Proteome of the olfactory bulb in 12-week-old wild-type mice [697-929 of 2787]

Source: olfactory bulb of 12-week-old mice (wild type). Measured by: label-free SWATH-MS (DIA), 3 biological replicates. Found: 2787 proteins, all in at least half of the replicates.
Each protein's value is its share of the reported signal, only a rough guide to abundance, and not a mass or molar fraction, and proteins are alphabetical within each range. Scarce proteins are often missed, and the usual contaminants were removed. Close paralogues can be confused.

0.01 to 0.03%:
gene name	accession
Acaa1a	Q921H8
Acad9	Q8JZN5
Aco1	P28271
Acsm4	Q80W40
Actr1a	P61164
Adprh	P54923
Adsl	P54822
Ahcyl2	F8WGT1
Ak2	Q9WTP6
Akr7a2	Q8CG76
Aldh1a1	P24549
Aldh9a1	Q9JLJ2
Ap1g1	Q8CBB7
Ap3d1	O54774
Apoo	Q9DCZ4
Appl1	Q8K3H0
Atp1b2	P14231
Atp5mk	Q78IK2
Atp6ap1	Q9R1Q9
Bag6	Q3UF95
C3	P01027
Cacna2d1	E9Q1X8
Cadps	Q80TJ1
Capn2	O08529
Cask	O70589
Caskin1	Q6P9K8
Cdc37	Q61081
Cdc42	P60766
Cdk5	P49615
Ces1c	P23953
Clpp	O88696
Cmpk2	Q3U5Q7
Col1a1	P11087
Cops2	P61202
Cops8	Q8VBV7
Coro7	Q9D2V7
Cpe	Q00493
Csk	P41241
Csnk2a1	Q60737
Ctnna2	E0CXB9
Ctnnb1	Q02248
Ctsb	P10605
Cul3	Q9JLV5
Cyb5r1	Q9DB73
Cyb5r3	Q9DCN2
Cyfip1	Q7TMB8
Cyfip2	Q5SQX6
Cyrib	Q921M7
Dclk2	A0A0A6YX71
Ddt	O35215
Decr1	Q9CQ62
Dhx15	O35286
Dmtn	Q9WV69
Dnaja2	Q9QYJ0
Dnpep	Q3TVK3
Eci1	P42125
Eftud2	A2AH85
Eif3a	P23116
Eif3b	Q8JZQ9
Eif3f	Q9DCH4
Eif4a2	P10630
Eif4h	Q9WUK2
Epm2aip1	Q8VEH5
Eprs1	Q8CGC7
Erlin2	Q8BFZ9
Erp29	P57759
Fbxo2	Q80UW2
Flna	B7FAU9
Git1	Q5F258
Gmfb	Q9CQI3
Gnb5	P62881
Gnl1	P36916
Gnpda2	Q9CRC9
Gpd1l	Q3ULJ0
Gpm6b	A2AEG6
Gps1	Q3MIA8
Gripap1	A2AEW9
Gsr	P47791
Gtf2i	Q3UHU8
Hmgcl	P38060
Hmgcs2	P54869
Hnrnpa0	Q9CX86
Hnrnpf	Q9Z2X1
Hnrnph1	Q8C2Q7
Hnrnph2	P70333
Hnrnpll	Q921F4
Homer1	Q9Z2Y3
Hp1bp3	Z4YKB8
Iars1	Q8BU30
Iars2	Q8BIJ6
Ide	F6RPJ9
Igsf8	G3UYZ1
Inpp1	P49442
Ipo7	Q9EPL8
Iqsec3	Q3TES0
Isoc1	Q91V64
Isoc2a	P85094
Khdrbs1	Q60749
Klc1	Q8CD76
L1cam	Q6PGJ3
Lamb2	Q61292
Lamc1	F8VQJ3
Lin7a	Q8JZS0
Macroh2a2	Q8CCK0
Madd	A2AGQ4
Map4	E9PZ43
Mapk3	Q63844
Mapk8ip3	K3W4S4
Mapre1	Q61166
Mcu	Q3UMR5
Me1	P06801
Mecp2	Q9Z2D6
Mecr	Q9DCS3
Mgst3	Q9CPU4
Mpi	Q924M7
Mpst	Q99J99
Mtnd1	P03888
Mtx2	O88441
Myl12b	Q3THE2
Nap1l4	B7ZNL2
Nars	A0A498WGK2
Naxd	K3W4M4
Ncald	Q91X97
Ndufa12	Q7TMF3
Ndufb4	Q9CQC7
Ndufs7	Q9DC70
Negr1	D3Z4T6
Nid1	P10493
Nqo1	Q64669
Nudt21	Q9CQF3
Ogn	Q62000
Ogt	Q8CGY8
Oscp1	Q8BHW2
Pa2g4	P50580
Pacs1	Q8K212
Paics	Q9DCL9
Pccb	Q99MN9
Pdcd6	P12815
Pde2a	Q5PR72
Pfas	Q5SUR0
Pgp	Q8CHP8
Pi4ka	E9Q3L2
Plpbp	A0A1B0GRP7
Pls3	B1AX58
Ppib	P24369
Ppme1	Q8BVQ5
Ppp1cb	P62141
Ppp2r2a	Q6P1F6
Ppp3cb	E0CZ78
Psmb7	P70195
Psmd12	Q9D8W5
Psmd3	P14685
Psmd4	O35226
Pspc1	Q8R326
Ptbp2	Q91Z31
Ptges2	Q8BWM0
Ptpa	P58389
Puf60	Q3UEB3
Rab1b	A0A494BA38
Rab2a	P53994
Rabggta	Q9JHK4
Rabl3	Q9D4V7
Relch	E9QM90
Rida	P52760
Rpl13	P47963
Rpl27a	P14115
Rpl30	P62889
Rpl6	P47911
Rpl7a	P12970
Rps16	P14131
Rps18-ps5	A0A1Y7VKY1
Rps2	P25444
Rps6	P62754
Rps8	P62242
Ruvbl1	P60122
Ruvbl2	Q9WTM5
Sae1	Q9R1T2
Sec14l2	Q99J08
Sec31a	Q3UPL0
Septin9	A2A6U3
Serpina1e	Q00898
Serpinb6a	F8WIV2
Serpine2	Q07235
Serpinh1	P19324
Sfxn1	Q99JR1
Sgta	A0A1W2P6P1
Skp1	Q9WTX5
Slc12a2	E9QM38
Slc4a10	Q5DTL9
Slc6a1	P31648
Slc6a17	A0A0R4J087
Slc8a1	G3X9J1
Smap2	Q7TN29
Snrpd3	P62320
Son	H9KV01
Srcin1	A0A571BDG0
Sri	Q6P069
Srm	Q64674
Srr	Q9QZX7
Ssb	P32067
Stx12	Q9ER00
Stxbp6	Q3TYA4
Suclg2	Q9Z2I8
Sv2b	Q8BG39
Synpr	A0A286YDB6
Syp	Q62277
Syt6	Q8C8S6
Tagln2	Q9WVA4
Tfg	Q9Z1A1
Tmem65	Q4VAE3
Tmod1	P49813
Tmod2	Q9JKK7
Top2b	Q64511
Tpm1	E9Q456
Tpp1	O89023
Tpp2	Q64514
Tsn	Q62348
Ttr	P07309
Txnl1	A0A498WGD8
Txnrd1	Q9JMH6
U2af2	Q80XR5
Uba2	Q9Z1F9
Ube2h	P62257
Ube2o	Q6ZPJ3
Ubqln2	Q9QZM0
Upf1	Q9EPU0
Uqcr10	Q8R1I1
Usp9x	Q4FE56
Wasf1	Q8R5H6
Wdr54	Q9R0D8
Xpo1	Q6P5F9
Xpo7	A0A2I3BQV5
Zfyve1	Q810J8